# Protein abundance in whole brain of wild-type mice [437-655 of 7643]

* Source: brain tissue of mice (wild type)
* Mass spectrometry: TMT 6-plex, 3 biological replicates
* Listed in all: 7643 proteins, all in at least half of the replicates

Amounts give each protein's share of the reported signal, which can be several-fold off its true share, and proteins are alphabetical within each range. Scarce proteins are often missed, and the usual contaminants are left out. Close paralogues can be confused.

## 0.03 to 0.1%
* 2010300C02Rik Protein 2010300C02Rik
* Abr Active breakpoint cluster region-related protein
* Acadl Long-chain specific acyl-CoA dehydrogenase, mitochondrial
* Acot7 Cytosolic acyl coenzyme A thioester hydrolase
* Actn2 Alpha-actinin-2
* Actr2 Actin-related protein 2
* Adam22 Disintegrin and metalloproteinase domain-containing protein 22
* Agap2 Arf-GAP with GTPase, ANK repeat and PH domain-containing protein 2
* Agl Protein Agl
* Ahsa1 Activator of 90 kDa heat shock protein ATPase homolog 1
* Aifm1 Apoptosis-inducing factor 1, mitochondrial
* Ak1 Adenylate kinase isoenzyme 1
* Akr1a1 Putative uncharacterized protein
* Alcam CD166 antigen
* Aldh6a1 Methylmalonate-semialdehyde/malonate-semialdehyde dehydrogenase [acylating], mitochondrial
* Aldh7a1 Alpha-aminoadipic semialdehyde dehydrogenase
* Anp32a Acidic leucine-rich nuclear phosphoprotein 32 family member A
* Ap2s1 AP-2 complex subunit sigma
* Apoa1 Apolipoprotein A-I
* Atad3a ATPase family AAA domain-containing protein 3A
* Atp5pf ATP synthase peripheral stalk subunit F6, mitochondrial
* Auh Methylglutaconyl-CoA hydratase, mitochondrial
* Bcan Brevican core protein
* Bcap31 Putative uncharacterized protein
* Bdh1 D-beta-hydroxybutyrate dehydrogenase, mitochondrial
* C1qbp Complement component 1 Q subcomponent-binding protein, mitochondrial
* Cadm2 Cell adhesion molecule 2
* Camk2g Calcium/calmodulin-dependent protein kinase type II subunit gamma
* Camk4 Calcium/calmodulin-dependent protein kinase IV
* Cap2 Adenylyl cyclase-associated protein 2
* Capza2 Capping protein (Actin filament) muscle Z-line, alpha 2, isoform CRA_c
* Caskin1 Caskin-1
* Cbr1 Carbonyl reductase 1
* Cct4 T-complex protein 1 subunit delta
* Cep170 Centrosomal protein of 170 kDa
* Cep170b Centrosomal protein of 170 kDa protein B
* Chchd3 Coiled-coil-helix-coiled-coil-helix domain-containing protein 3, mitochondrial
* Cisd1 CDGSH iron-sulfur domain-containing protein 1
* Cndp2 Cytosolic non-specific dipeptidase
* Copa Coatomer subunit alpha
* Cotl1 Coactosin-like protein
* Cox6b1 Cytochrome c oxidase subunit 6B1
* Cplx2 Complexin-2
* Cul5 Cullin 5
* Ddah1 N(G),N(G)-dimethylarginine dimethylaminohydrolase 1
* Ddx39b Spliceosome RNA helicase Ddx39b
* Ddx3x Putative uncharacterized protein
* Dmtn Dematin
* Dnajc5 DnaJ homolog subfamily C member 5
* Dnajc6 Auxilin
* Dpysl5 Dihydropyrimidinase-related protein 5
* Dync1i1 Cytoplasmic dynein 1 intermediate chain 1
* Dynll2 Dynein light chain 2, cytoplasmic
* Echs1 Enoyl-CoA hydratase, mitochondrial
* Eef1g Elongation factor 1-gamma
* Efhd2 EF-hand domain-containing protein D2
* Eif3a Eukaryotic translation initiation factor 3 subunit A
* Etfdh Electron transfer flavoprotein-ubiquinone oxidoreductase, mitochondrial
* Fam213a Redox-regulatory protein FAM213A
* Flot1 Flotillin-1
* Flot2 Flotillin-2
* Fus Putative uncharacterized protein
* Gabra1 Gamma-aminobutyric acid receptor subunit alpha-1
* Gad2 Glutamate decarboxylase
* Gars1 Glycine--tRNA ligase
* Gatd3 Glutamine amidotransferase-like class 1 domain-containing protein 3, mitochondrial
* Gphn Gephyrin
* Gpm6a Glycoprotein m6a, isoform CRA_b
* Grid2 Glutamate receptor ionotropic, delta-2
* Grin1 Glutamate receptor ionotropic, NMDA 1
* Gripap1 GRIP1-associated protein 1
* Grm3 Metabotropic glutamate receptor 3
* Grm5 Metabotropic glutamate receptor subtype 5b
* Gsn Gelsolin
* Hdlbp Putative uncharacterized protein
* Hist1h1d H15 domain-containing protein
* Hmgb1 HMG box domain-containing protein
* Hnrnpa1 Putative uncharacterized protein
* Hnrnpl Heterogeneous nuclear ribonucleoprotein L
* Hnrnpr Heterogeneous nuclear ribonucleoprotein Q
* Homer1 Homer protein homolog 1
* Hpcal4 Hippocalcin-like 4
* Hspa2 Heat shock-related 70 kDa protein 2
* Htt Huntingtin
* Huwe1 E3 ubiquitin-protein ligase HUWE1
* Hyou1 Hypoxia up-regulated protein 1
* Iars2 Isoleucine--tRNA ligase, mitochondrial
* Igsf8 Immunoglobulin superfamily member 8
* Kiaa0513 Uncharacterized protein KIAA0513
* Kif5b Kinesin-1 heavy chain
* Kpnb1 Importin subunit beta-1
* L1cam L1 cell adhesion molecule
* Lamb2 Laminin subunit beta-2
* Lamc1 Laminin subunit gamma-1
* Lars Leucyl-tRNA synthetase
* Lgi1 Leucine-rich glioma-inactivated protein 1
* Lsamp Limbic system-associated membrane protein
* Macroh2a1 Core histone macro-H2A.1
* Madd MAP kinase-activating death domain protein
* Map7d2 MAP7 domain-containing protein 2
* Mapre3 Microtubule-associated protein RP/EB family member 3
* Me1 NADP-dependent malic enzyme
* Me3 NADP-dependent malic enzyme, mitochondrial
* Mical3 [F-actin]-monooxygenase MICAL3
* mKIAA0617 MKIAA0617 protein
* Mllt4 Afadin
* Mpp2 MAGUK p55 subfamily member 2
* Mprip Myosin phosphatase Rho-interacting protein
* Mthfd1l Monofunctional C1-tetrahydrofolate synthase, mitochondrial
* Mtor Serine/threonine-protein kinase mTOR
* Myef2 Myelin expression factor 2
* Myl12a Myosin, light chain 12A, regulatory, non-sarcomeric
* Nars1 Asparagine--tRNA ligase, cytoplasmic
* Ndufa13 NADH dehydrogenase [ubiquinone] 1 alpha subcomplex subunit 13
* Ndufa7 NADH dehydrogenase [ubiquinone] 1 alpha subcomplex subunit 7
* Ndufb10 NADH dehydrogenase [ubiquinone] 1 beta subcomplex subunit 10
* Ndufb5 Putative uncharacterized protein
* Ndufs7 NADH dehydrogenase [ubiquinone] iron-sulfur protein 7, mitochondrial
* Ndufs8 NADH dehydrogenase [ubiquinone] iron-sulfur protein 8, mitochondrial
* Ndufv2 NADH dehydrogenase [ubiquinone] flavoprotein 2, mitochondrial
* Necap1 MFLJ00061 protein
* Nf1 Neurofibromin
* Nipsnap2 Protein NipSnap homolog 2
* Nono Putative uncharacterized protein
* Npm1 Nucleophosmin
* Nrxn1 Neurexin-1
* Ola1 Obg-like ATPase 1
* Otub1 Ubiquitin thioesterase OTUB1
* Pafah1b1 Platelet-activating factor acetylhydrolase IB subunit beta
* Park7 Parkinson disease protein 7 homolog
* Pcmt1 Protein-L-isoaspartate O-methyltransferase
* Pde2a cGMP-dependent 3',5'-cyclic phosphodiesterase
* Pdhx Pyruvate dehydrogenase protein X component, mitochondrial
* Pfkl ATP-dependent 6-phosphofructokinase, liver type
* Pgm2l1 Glucose 1,6-bisphosphate synthase
* Phgdh D-3-phosphoglycerate dehydrogenase
* Phyhipl Phytanoyl-CoA hydroxylase-interacting protein-like
* Pip4k2a Phosphatidylinositol-4-phosphate 5-kinase, type II, alpha
* Plcb4 Phosphoinositide phospholipase C
* Pls3 Plastin-3
* Plxna4 Plexin-A4
* Ppib Peptidyl-prolyl cis-trans isomerase
* Ppid Peptidyl-prolyl cis-trans isomerase D
* Ppme1 Protein phosphatase methylesterase 1
* Ppp1r7 Protein phosphatase 1 regulatory subunit 7
* Ppp1r9a Protein Ppp1r9a
* Ppp1r9b Neurabin-2
* Ppp2r2a Serine/threonine-protein phosphatase 2A 55 kDa regulatory subunit B
* Ppp3r1 Calcineurin subunit B type 1
* Prdx3 Thioredoxin-dependent peroxide reductase, mitochondrial
* Prkacb cAMP-dependent protein kinase catalytic subunit beta
* Prkce Protein kinase C epsilon type
* Prrc2c Protein PRRC2C
* Psat1 Phosphoserine aminotransferase
* Psma7 Proteasome subunit alpha type
* Psmc1 26S proteasome regulatory subunit 4
* Psmc2 26S protease regulatory subunit 7
* Psmc3 Putative uncharacterized protein
* Psmd1 26S proteasome non-ATPase regulatory subunit 1
* Psmd2 Putative uncharacterized protein
* Psmd3 26S proteasome non-ATPase regulatory subunit 3
* Ptms Ptms protein
* Ptprd Receptor-type tyrosine-protein phosphatase delta
* Pzp Alpha-2-macroglobulin
* Qdpr Dihydropteridine reductase
* Rab11b RAS oncogene family protein
* Rab3c Ras-related protein Rab-3C
* Rab3gap2 Rab3 GTPase-activating protein non-catalytic subunit
* Rabep1 Rab GTPase-binding effector protein 1
* Rala Ras-related protein Ral-A
* Ran GTP-binding nuclear protein Ran
* Ranbp2 E3 SUMO-protein ligase RanBP2
* Rap1a Ras-related protein Rap-1A
* Rgs7 Rgs7 protein
* Rims1 Regulating synaptic membrane exocytosis protein 1
* Rpl23a Large ribosomal subunit protein uL23
* Rpl3 Large ribosomal subunit protein uL3
* Rpl4 Ribosomal protein L4
* Rps19 Rps19 protein
* Rps4x 40S ribosomal protein S4
* Rps8 40S ribosomal protein S8
* Rtcb RNA-splicing ligase RtcB homolog
* Sars Serine--tRNA ligase, cytoplasmic
* Sbf1 Myotubularin-related protein 5
* Septin3 Neuronal-specific septin-3
* Sf3b1 Splicing factor 3B subunit 1
* Sfxn3 Sideroflexin-3
* Sgip1 SH3-containing GRB2-like protein 3-interacting protein 1
* Shank3 SH3 and multiple ankyrin repeat domains protein 3
* Sipa1l1 Signal-induced proliferation-associated 1-like protein 1
* Sirpa Signal-regulatory protein alpha
* Skp1a S-phase kinase-associated protein 1
* Slc12a2 Solute carrier family 12 member 2
* Slc17a7 Vesicular glutamate transporter 1
* Slk STE20-like serine/threonine-protein kinase
* Smc1a Structural maintenance of chromosomes protein 1A
* Snd1 Putative uncharacterized protein
* Snrnp200 U5 small nuclear ribonucleoprotein 200 kDa helicase
* Snx2 Sorting nexin-2
* Sod1 Superoxide dismutase [Cu-Zn]
* Srgap3 SLIT-ROBO Rho GTPase-activating protein 3
* Ssb Lupus La protein homolog
* St13 Putative uncharacterized protein
* Suclg1 Succinate--CoA ligase [ADP/GDP-forming] subunit alpha, mitochondrial
* Syt2 MKIAA4194 protein
* Thop1 Thimet oligopeptidase
* Tmod2 Tropomodulin-2
* Tnik Tnik protein
* Top2b DNA topoisomerase 2-beta
* Tpp2 Tripeptidyl-peptidase 2
* Trim2 Tripartite motif-containing protein 2
* Trim28 Transcription intermediary factor 1-beta
* Ugp2 UTP--glucose-1-phosphate uridylyltransferase
* Unc13a Protein unc-13 homolog A
* Uso1 General vesicular transport factor p115
* Vapb Vesicle-associated membrane protein, associated protein B and C
* Vcan Versican core protein
* Vps13a Intermembrane lipid transfer protein VPS13A
* Vps35 Vacuolar protein sorting-associated protein 35